== ISA3, Isoamylase 3, chloroplastic in Arabidopsis thaliana ==

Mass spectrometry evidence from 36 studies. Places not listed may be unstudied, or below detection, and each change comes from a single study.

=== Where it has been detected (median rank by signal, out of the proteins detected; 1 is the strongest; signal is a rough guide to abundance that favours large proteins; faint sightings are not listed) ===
leaf epidermis (Arabidopsis thaliana with Fusarium graminearum)  #930 of 3600 (1 study)
leaf epidermis  #1000 of 3700 (1 study)
leaf  #1000 of 2700 (8 studies, middle half 860 to 1400)
cell suspension culture  #1900 of 4800 (1 study)
seedling  #2000 of 5100 (10 studies, middle half 1700 to 2700)
rosette  #1800 of 3800 (3 studies, 1400 to 2400)
shoot  #2400 of 5200 (4 studies, 1000 to 3400)
whole plant  #2300 of 4600 (5 studies, 1700 to 5900)
seed  #3600 of 7800 (1 study)
root  #3200 of 5700 (4 studies, 2100 to 4800)

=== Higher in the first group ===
dry seeds of Arabidopsis thaliana | YFP-AFP2 overexpression vs dwa1 dwa2 double mutant, both in dwa1 dwa2 background | 2.8× (n=3)
whole seedlings of Arabidopsis thaliana Col-0 grown 3 days in the dark | 72 h white light vs 0 h (etiolated) | 2.1× (n=3)
seedlings of Arabidopsis thaliana Col-0 | 150 mM NaCl for 2 days vs untreated, in Col-0 | 1.9× (n=3)
12-day-old Arabidopsis thaliana seedlings | snap33-1 mutant vs wild type | 1.6× (n=3)
Arabidopsis thaliana cell suspension cultures | light-grown vs dark-grown | 1.6× (n=4)
Arabidopsis thaliana Col-0 plants | nitrogen starvation vs control with nitrogen | 3.9× (n=4)
Arabidopsis thaliana plants | nitrogen starvation vs control with nitrogen, in atg5 knockout | 2.6× (n=4)
Arabidopsis thaliana plants | nitrogen starvation vs control with nitrogen, in atg7 knockout | 4.2× (n=4)
Arabidopsis thaliana plants | nitrogen starvation vs control with nitrogen, in atg8 nine-gene mutant | 3.8× (n=4)

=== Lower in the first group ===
leaves of 28-day-old Arabidopsis thaliana plants | pNHP1 line vs wild type | 1.5× (n=3)
leaves of 28-day-old Arabidopsis thaliana plants | pNHP2 line vs wild type | 1.6× (n=3)
rosettes of Arabidopsis thaliana plants | rve4/6/8 mutant vs wild type, both at ZT0 | 2.1× (n=3)
rosettes of Arabidopsis thaliana plants | rve4/6/8 mutant vs wild type, both at ZT12 | 2.4× (n=4)
Arabidopsis thaliana plants | carbon starvation vs control with carbon, in atg5 knockout | 2.8× (n=4)
Arabidopsis thaliana plants | carbon starvation vs control with carbon, in atg7 knockout | 2.6× (n=4)
Arabidopsis thaliana plants | carbon starvation vs control with carbon, in atg8 nine-gene mutant | 1.9× (n=4)